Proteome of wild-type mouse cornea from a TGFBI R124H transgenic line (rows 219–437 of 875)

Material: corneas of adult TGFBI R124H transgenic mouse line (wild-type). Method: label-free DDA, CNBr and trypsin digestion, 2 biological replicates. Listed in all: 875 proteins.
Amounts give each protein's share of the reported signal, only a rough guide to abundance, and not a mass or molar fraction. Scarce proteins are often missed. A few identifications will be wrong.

219. Wdr1 [0.028%]
220. Gnb1/Gnb2/Gnb3 [0.028%]
221. Aldh2 [0.028%]
222. Ephx1 [0.028%]
223. Rbm3 [0.028%]
224. Lamb3 [0.027%]
225. Rab10 [0.027%]
226. Rpl27 [0.027%]
227. Rab11b/Rab11a [0.026%]
228. Cotl1 [0.026%]
229. Rps10 [0.026%]
230. Rps18 [0.026%]
231. Clic1 [0.026%]
232. Tcp1 [0.025%]
233. Ddx39b/Ddx39a [0.025%]
234. Cryaa [0.025%]
235. Lgals1 [0.025%]
236. Fasn [0.024%]
237. Anxa6 [0.024%]
238. Tpt1 [0.024%]
239. Eef1g [0.024%]
240. Upk1b [0.024%]
241. Kpnb1 [0.024%]
242. Ppib [0.024%]
243. Rpl10a [0.024%]
244. Clu [0.023%]
245. Gpi [0.023%]
246. Olfml3 [0.023%]
247. Acly [0.023%]
248. Aqp1 [0.023%, found in 1 of 2]
249. Coro1c [0.022%]
250. Ran [0.022%]
251. Rps13 [0.022%]
252. Ces1c [0.022%]
253. Idh1 [0.022%]
254. Nccrp1 [0.022%]
255. Eppk1 [0.022%]
256. Flna [0.022%]
257. Igkc [0.022%]
258. Sptbn1 [0.022%]
259. Ppa1 [0.021%]
260. Rps3a [0.021%]
261. Hmgb1 [0.021%]
262. Myl12b/Myl9 [0.021%]
263. Fdps [0.021%]
264. Tpm3 [0.021%]
265. Ddx3x/D1Pas1/Ddx3y [0.021%]
266. Ganab [0.02%]
267. Pgd [0.02%]
268. Rpl10/Rpl10l [0.02%]
269. Cand1 [0.02%]
270. Vdac2 [0.02%]
271. S100a14 [0.02%]
272. Tubb4b/Tubb4a [0.02%]
273. Rpl5 [0.02%]
274. Col8a1 [0.02%]
275. Rps26 [0.02%]
276. Rpl11 [0.02%]
277. Capns1 [0.02%]
278. Rps15a [0.02%]
279. Npepps [0.019%]
280. Niban2 [0.019%]
281. H1-1 [0.019%]
282. Gpd1l [0.019%]
283. Ly6g6c [0.019%, found in 1 of 2]
284. Sfpq [0.019%]
285. H2az2/H2az1 [0.019%]
286. Akr1b7 [0.019%]
287. Actr3 [0.019%]
288. Psme2 [0.019%]
289. Rpl8 [0.019%]
290. Mug1/Mug2 [0.018%]
291. Erich5 [0.018%]
292. Rps6 [0.018%]
293. Txndc17 [0.018%]
294. Fabp5 [0.018%]
295. Apob [0.018%]
296. Anxa7 [0.018%]
297. Ywhag [0.018%]
298. Pkp3 [0.017%]
299. Capn2 [0.017%]
300. Pls3 [0.017%]
301. Rpl7 [0.017%]
302. Rbp2 [0.017%]
303. Hnrnpab [0.017%]
304. Psma1 [0.017%]
305. Arpc4 [0.017%]
306. Asprv1 [0.017%]
307. Anp32a [0.016%]
308. Naca [0.016%]
309. Rps12 [0.016%]
310. Ass1 [0.016%]
311. Hspe1 [0.016%]
312. Calm3/Calm2/Calm1 [0.016%]
313. Hnrnpd [0.016%]
314. Hnrnpf [0.016%]
315. Cct6a [0.016%]
316. Rps11 [0.016%]
317. Ckap4 [0.016%]
318. Rps24 [0.016%]
319. Got2 [0.015%]
320. Apoe [0.015%]
321. Rpl23a [0.015%]
322. Pdlim1 [0.015%]
323. Dars1 [0.015%]
324. Ctnna1 [0.015%]
325. Serpinh1 [0.015%]
326. Rab1b [0.015%]
327. Vps35 [0.015%]
328. Cct3 [0.015%]
329. Serpina1d [0.015%]
330. Rps5 [0.015%]
331. Rps23 [0.015%]
332. Hnrnpa1 [0.015%]
333. Rpl29 [0.015%]
334. Psma6 [0.014%]
335. Ighg2b [0.014%]
336. Krt4 [0.014%]
337. Vat1 [0.014%]
338. Ube2n [0.014%]
339. Phgdh [0.014%]
340. Mthfd1 [0.014%]
341. Krt19 [0.014%]
342. Pabpc1 [0.014%]
343. Gc [0.014%]
344. Arpc2 [0.014%]
345. Urah [0.014%]
346. Cryab [0.014%]
347. Cct4 [0.014%]
348. Ttr [0.014%]
349. Rpl26 [0.014%]
350. Ppp2r1a [0.013%]
351. Ptbp3 [0.013%]
352. Rpl19 [0.013%]
353. Tpd52 [0.013%]
354. Arhgap1 [0.013%]
355. Ehd2 [0.013%]
356. Oat [0.013%]
357. Emilin1 [0.013%]
358. Col14a1 [0.013%]
359. Pdlim5 [0.013%]
360. Kif5b [0.013%]
361. Calr [0.013%]
362. Rbp1 [0.013%]
363. Rps14 [0.013%]
364. Cct7 [0.013%]
365. Vwa5a [0.013%]
366. Park7 [0.013%]
367. Ybx3/Ybx1/Ybx2 [0.013%]
368. Acaa2 [0.013%]
369. Atox1 [0.013%]
370. Srsf3 [0.013%]
371. Rpl17 [0.012%]
372. Cpne3 [0.012%]
373. Atp5pb [0.012%]
374. Ckmt1 [0.012%]
375. Eef1b [0.012%]
376. Atp5f1c [0.012%]
377. Apoa2 [0.012%]
378. Rpl30 [0.012%]
379. Rpl3 [0.012%, found in 1 of 2]
380. Etfa [0.012%]
381. Dctn2 [0.012%]
382. Ahsg [0.012%]
383. Cct2 [0.012%]
384. Aco2 [0.012%]
385. Erlin2 [0.011%]
386. Gsta1 [0.011%]
387. Psma7/Psma8 [0.011%]
388. Itga6 [0.011%]
389. Mtco2 [0.011%]
390. Lgals7 [0.011%]
391. Sptbn2 [0.011%]
392. Cmpk1 [0.011%]
393. Hpx [0.011%]
394. Pcolce [0.011%]
395. Rac2/Rac1/Rac3 [0.011%]
396. Lamp2 [0.011%]
397. Sumo2/Sumo3 [0.011%]
398. Col18a1 [0.011%]
399. Muc4 [0.011%]
400. Clec11a [0.011%]
401. Cstb [0.011%]
402. Acta1/Actc1/Acta2/… [0.011%]
403. Snx12 [0.011%]
404. Fam169a [0.011%]
405. Aldh3b2/Aldh3b3/Aldh3b1 [0.011%]
406. Cttn [0.011%]
407. Psat1 [0.011%]
408. Hnrnpl [0.011%]
409. Ctsd [0.011%]
410. Dhx9 [0.011%]
411. Gpx1 [0.011%]
412. Vcl [0.011%]
413. Psma5 [0.011%]
414. Cyb5r3 [0.01%]
415. Rpl18a [0.01%]
416. Anxa11 [0.01%]
417. Gstp1/Gstp2 [0.01%]
418. Gng12 [0.01%]
419. Lama2 [0.01%]
420. Dsg1a/Dsg1b [0.01%]
421. Rtn3 [0.01%]
422. Ighg2c [0.01%]
423. Sh3bgrl3 [0.0099%]
424. Ywhaq [0.0099%]
425. Pdia6 [0.0099%]
426. Hspa4 [0.0098%]
427. Psmd7 [0.0098%]
428. Itih2 [0.0097%]
429. Ctnnd1 [0.0096%]
430. Dpep1 [0.0095%]
431. Set [0.0095%]
432. Gclc [0.0094%]
433. Ltbp1 [0.0094%]
434. Atp5po [0.0093%]
435. Stip1 [0.0093%]
436. Alcam [0.0092%]
437. Canx [0.0091%]